Danio rerio usp13, Ubiquitin carboxyl-terminal hydrolase 13 [F1QFS9]

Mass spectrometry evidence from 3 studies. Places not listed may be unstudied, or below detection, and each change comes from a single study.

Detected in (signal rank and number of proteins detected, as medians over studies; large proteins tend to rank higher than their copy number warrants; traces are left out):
embryo — rank 2100 of 7700 (1 study)
ventricle — rank 1900 of 5000 (1 study)
atrium — rank 2200 of 5300 (1 study)
larval trunk — rank 3200 of 5700 (1 study)